## Mus musculus Mcu, Calcium uniporter protein, mitochondrial [Q3UMR5] (entries 1 to 185 of 370)

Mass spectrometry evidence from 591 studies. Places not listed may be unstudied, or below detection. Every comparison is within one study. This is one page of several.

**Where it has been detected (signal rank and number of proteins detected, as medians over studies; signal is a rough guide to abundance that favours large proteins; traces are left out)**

- blood myeloid cells	no. 100 of 6000 (1 study)
- small intestine epithelium	no. 320 of 4200 (2 studies, 250 to 390)
- skeletal muscle fibers	no. 200 of 1500 (3 studies, 54 to 340)
- proximal colon	no. 420 of 5900 (1 study)
- ileum	no. 450 of 6100 (1 study)
- distal colon	no. 450 of 6000 (1 study)
- KPK cells	no. 410 of 3700 (1 study)
- colon epithelium (Mus musculus with Citrobacter rodentium)	no. 540 of 6300 (1 study)
- gastric epithelial cells	no. 510 of 4400 (1 study)
- diaphragm	no. 610 of 6100 (1 study)
- intestinal epithelial cells	no. 680 of 7300 (1 study)
- C2C12 myotubes	no. 520 of 3700 (4 studies, 230 to 1000)
- mixed forebrain culture	no. 540 of 3300 (1 study)
- hippocampal neurons	no. 820 of 7300 (2 studies, 740 to 900)
- MIN6 cells	no. 880 of 8300 (1 study)
- small intestine	no. 770 of 6000 (2 studies, 670 to 860)
- iKras PDAC cells	no. 720 of 5100 (1 study)
- peritoneal macrophages	no. 830 of 6800 (1 study)
- KP-1 cells	no. 620 of 3600 (1 study)
- peritoneal exudate cells	no. 710 of 4700 (1 study)
- colon epithelial cells	no. 740 of 4700 (5 studies, 320 to 2800)
- soleus muscle	no. 760 of 4500 (6 studies, 650 to 1200)
- pancreatic cancer cells	no. 950 of 7100 (1 study)
- liver sinusoidal endothelial cells	no. 920 of 6500 (1 study)
- intestinal organoids	no. 770 of 4600 (3 studies, 640 to 1100)
- large intestine	no. 980 of 7300 (1 study)
- primary myoblasts	no. 860 of 5000 (2 studies, 810 to 910)
- muscle-tendon junction	no. 710 of 3400 (1 study)
- forebrain excitatory neurons	no. 850 of 4700 (1 study)
- thalamus	no. 1200 of 8800 (1 study)
- striatum	no. 1000 of 5700 (7 studies, 650 to 1500)
- hippocampus	no. 890 of 4200 (45 studies, middle half 720 to 1100)
- intestinal villus	no. 440 of 1000 (1 study)
- Paneth cells (Mus musculus with Salmonella enterica)	no. 940 of 4600 (1 study)
- peritoneal mast cells	no. 960 of 4700 (1 study)
- Paneth cells	no. 970 of 4600 (1 study)
- cardiac endothelial cells	no. 670 of 2100 (1 study)
- Hoxb8-derived neutrophils	no. 910 of 3900 (1 study)
- extensor digitorum longus muscle	no. 850 of 3400 (2 studies, 580 to 1100)
- small cell lung cancer cells	no. 1100 of 5700 (1 study)
- lymph node fibroblastic reticular cells	no. 780 of 2800 (1 study)
- prefrontal cortex	no. 1100 of 5600 (4 studies, 800 to 1400)
- colon (Mus musculus with Citrobacter rodentium)	no. 1000 of 4700 (1 study)
- tendon	no. 920 of 3600 (1 study)
- trachea	no. 550 of 1300 (1 study)
- colon	no. 910 of 3300 (12 studies, middle half 840 to 1000)
- fibroblasts	no. 1300 of 6400 (2 studies, 1100 to 1400)
- jejunum	no. 1100 of 4500 (4 studies, 630 to 2100)
- cerebellum	no. 1100 of 4500 (10 studies, middle half 820 to 1700)
- flexor digitorum brevis muscle	no. 670 of 1700 (1 study)
- olfactory bulb	no. 990 of 3600 (3 studies, 710 to 1700)
- cecum	no. 1100 of 4200 (1 study)
- AML12 cells	no. 1100 of 4100 (3 studies, 690 to 1400)
- RIL-175 cells	no. 730 of 1900 (1 study)
- stomach	no. 1500 of 7700 (3 studies, 1300 to 1600)
- brain	no. 1200 of 5000 (43 studies, middle half 1000 to 1700)
- corpus callosum	no. 1200 of 5100 (2 studies, 1100 to 1400)
- dorsal root ganglion	no. 1500 of 7900 (3 studies, 790 to 2300)
- gastrocnemius muscle	no. 970 of 3100 (6 studies, 740 to 1400)
- hippocampal CA pyramidal cell layer	no. 1100 of 3800 (1 study)
- intestine	no. 1400 of 6000 (4 studies, 1100 to 2600)
- cerebral microvessels	no. 850 of 2300 (1 study)
- cultured hippocampal neurons	no. 1200 of 4400 (1 study)
- glomeruli	no. 1800 of 9700 (1 study)
- primary neurons	no. 1800 of 9200 (1 study)
- MEF cells	no. 1300 of 5100 (1 study)
- C2C12 cells	no. 1500 of 6100 (2 studies, 1400 to 1500)
- hepatocytes	no. 1600 of 7100 (2 studies, 1400 to 1700)
- bone marrow neutrophils	no. 1200 of 4000 (3 studies, 970 to 1300)
- ileum (Mus musculus with Schistosoma mansoni)	no. 620 of 1100 (1 study)
- bEnd.3 cells	no. 1400 of 5300 (2 studies, 1300 to 1400)
- nucleus accumbens	no. 820 of 1900 (1 study)
- hepatoma cells	no. 1800 of 8600 (1 study)
- cortico-hippocampal neurons	no. 1200 of 3800 (1 study)
- muscle	no. 1200 of 3500 (2 studies)
- cerebral cortex	no. 1400 of 5000 (13 studies, middle half 1100 to 1500)
- medial prefrontal cortex	no. 970 of 2400 (1 study)
- liver endothelial cells	no. 1300 of 4100 (1 study)
- kidney glomerulus	no. 1900 of 8800 (1 study)
- neural retina	no. 1600 of 6200 (2 studies, 1200 to 2000)
- cortex	no. 1200 of 3400 (4 studies, 830 to 1800)
- skeletal muscle	no. 1200 of 3500 (14 studies, middle half 1000 to 1600)
- cornea	no. 690 of 1100 (1 study)
- reprogrammed hepatocytes	no. 1300 of 3800 (1 study)
- alveolar type 2 cells	no. 1300 of 3700 (1 study)
- blood basophils	no. 1300 of 3700 (1 study)
- hypothalamus	no. 1700 of 6000 (7 studies, 1300 to 3500)
- embryo head	no. 1900 of 7400 (1 study)
- dentate gyrus granule cell layer	no. 1300 of 3700 (1 study)
- frontal cortex	no. 1600 of 5400 (2 studies, 1200 to 2000)
- retina	no. 1500 of 4500 (11 studies, middle half 1300 to 1800)
- tibialis anterior muscle	no. 1000 of 2000 (3 studies, 670 to 1200)
- naive CD4+ T cells	no. 1400 of 3800 (1 study)
- colon absorptive progenitor cells	no. 920 of 1600 (1 study)
- Hoxb8-derived macrophages	no. 1600 of 5100 (2 studies, 1400 to 1800)
- lung fibroblasts	no. 1900 of 7100 (1 study)
- cortical thymic epithelial cells	no. 1200 of 2900 (1 study)
- forepaw	no. 1400 of 3500 (1 study)
- embryonic fibroblasts	no. 1800 of 5500 (23 studies, middle half 1400 to 2000)
- quadriceps muscle	no. 1300 of 3100 (3 studies, 800 to 1500)
- Th17 cells	no. 1900 of 6000 (1 study)
- pancreatic islets	no. 2000 of 7200 (4 studies, 1100 to 4200)
- bone marrow inflammatory monocytes	no. 2000 of 6700 (1 study)
- GT1-7 cells	no. 1500 of 3700 (1 study)
- leukemia stem cells	no. 1900 of 6100 (2 studies, 1100 to 2800)
- colon enterocytes	no. 960 of 1500 (1 study)
- bone marrow	no. 1700 of 4400 (4 studies, 1500 to 3200)
- forebrain	no. 2200 of 7600 (1 study)
- superior mesenteric artery	no. 1200 of 2400 (1 study)
- MH22a cells	no. 2000 of 6300 (1 study)
- ML-1 cells	no. 2100 of 7000 (1 study)
- lung	no. 2000 of 6000 (16 studies, middle half 1600 to 2200)
- podocytes	no. 1900 of 5500 (2 studies, 1200 to 2600)
- cardiomyocytes	no. 1900 of 5800 (2 studies, 1700 to 2200)
- tenocytes	no. 2000 of 6200 (1 study)
- spinal cord	no. 1500 of 3300 (4 studies, 1300 to 1900)
- pancreatic cancer organoids	no. 1800 of 5100 (1 study)
- circle of Willis	no. 1600 of 4000 (1 study)
- hematopoietic progenitor cells	no. 2100 of 6600 (1 study)
- astrocytes	no. 2200 of 6800 (2 studies, 2000 to 2400)
- thoracic aorta	no. 2400 of 7900 (1 study)
- pericytes	no. 1900 of 5000 (1 study)
- triceps brachii muscle	no. 1200 of 2000 (1 study)
- cytotoxic T cells	no. 2200 of 6800 (3 studies, 2200 to 4000)
- Neuro-2a cells	no. 2300 of 7200 (2 studies, 2000 to 2600)
- glomerulus	no. 2000 of 5100 (4 studies, 1400 to 3900)
- lung neutrophils	no. 1700 of 4000 (2 studies, 1000 to 2500)
- lung tumor-derived cells	no. 1200 of 1800 (1 study)
- LLC cells	no. 2000 of 5500 (1 study)
- NIH-3T3 cells	no. 1900 of 4900 (5 studies, 1600 to 2200)
- cardiac outflow tract	no. 2200 of 6200 (1 study)
- liver-recruited macrophages	no. 1900 of 4600 (1 study)
- mesangial cells	no. 1700 of 3500 (1 study)
- NSC-34 cells	no. 2300 of 6300 (1 study)
- Ba/F3 cells	no. 2100 of 5300 (2 studies, 1600 to 2500)
- nucleus pulposus	no. 1900 of 4300 (1 study)
- dentate gyrus	no. 1800 of 3800 (2 studies, 1300 to 2300)
- bone marrow-derived macrophages	no. 2300 of 6200 (8 studies, middle half 2000 to 2300)
- ventral tegmental area	no. 1600 of 3200 (1 study)
- calvarial osteoblasts	no. 2000 of 4800 (1 study)
- brainstem	no. 1700 of 3300 (1 study)
- splenic red pulp macrophages	no. 2400 of 6400 (1 study)
- lymph node T cells	no. 2500 of 7000 (1 study)
- brown adipose tissue	no. 2100 of 5000 (8 studies, middle half 2000 to 2700)
- glomerular endothelial cells	no. 1900 of 4000 (1 study)
- adipose tissue	no. 2500 of 6500 (1 study)
- mast cells	no. 2500 of 6600 (1 study)
- cultured microglia	no. 2600 of 7000 (1 study)
- paw skin	no. 2600 of 6900 (2 studies, 2500 to 2600)
- kidney	no. 2300 of 5500 (22 studies, middle half 1900 to 2500)
- preosteoclasts	no. 2300 of 5600 (1 study)
- CLU177 cells	no. 2000 of 4100 (1 study)
- spinal cord macrophages	no. 2800 of 8400 (1 study)
- activated splenocytes	no. 2200 of 5000 (1 study)
- spleen	no. 2800 of 7800 (8 studies, middle half 1900 to 3200)
- cortical neurons	no. 2400 of 5800 (6 studies, 1200 to 3500)
- thymus	no. 2800 of 7900 (2 studies, 2700 to 3000)
- brain endothelial cells	no. 2200 of 4900 (4 studies, 1600 to 2400)
- gonadal adipose tissue	no. 2600 of 6400 (1 study)
- cortical cultures (Mus musculus with Human alphaherpesvirus 1)	no. 2000 of 4100 (1 study)
- pancreas	no. 2800 of 7400 (2 studies, 2700 to 2800)
- CD4+ T cells	no. 2700 of 7100 (7 studies, 1400 to 3300)
- muscle stem cells	no. 2500 of 5900 (2 studies, 2100 to 2800)
- late 2-cell embryo	no. 2400 of 5200 (2 studies, 2000 to 2700)
- Y1 cells	no. 1900 of 3400 (1 study)
- spinal cord neural stem cells	no. 2500 of 5400 (1 study)
- kidney tubules	no. 2600 of 6100 (2 studies, 2500 to 2700)
- sciatic nerve	no. 2800 of 6700 (4 studies, 2400 to 3400)
- blood progenitor cells	no. 3100 of 8300 (1 study)
- heart	no. 2300 of 4600 (17 studies, middle half 1800 to 2900)
- cortical cultures	no. 2200 of 4200 (1 study)
- cortical astrocytes	no. 2700 of 6500 (1 study)
- gonadal white adipocytes	no. 2900 of 7600 (1 study)
- LM3 cells	no. 2600 of 5800 (1 study)
- NCU10K cells	no. 2000 of 3600 (1 study)
- skin	no. 2500 of 5500 (2 studies, 1800 to 3300)
- lung adenocarcinoma cells	no. 2600 of 5500 (1 study)
- J774A.1 cells	no. 2700 of 5900 (1 study)
- immortalized bone marrow-derived macrophages	no. 2600 of 5700 (2 studies, 1900 to 3300)
- back skin	no. 2100 of 3600 (1 study)
- natural killer cells	no. 2400 of 4600 (2 studies, 1600 to 3100)
- Purkinje cells	no. 1800 of 2600 (1 study)
- liver	no. 2600 of 5400 (61 studies, middle half 2100 to 3000)
- macrophages	no. 2600 of 5500 (2 studies, 1600 to 3600)
- γδT17 cells	no. 2800 of 6100 (1 study)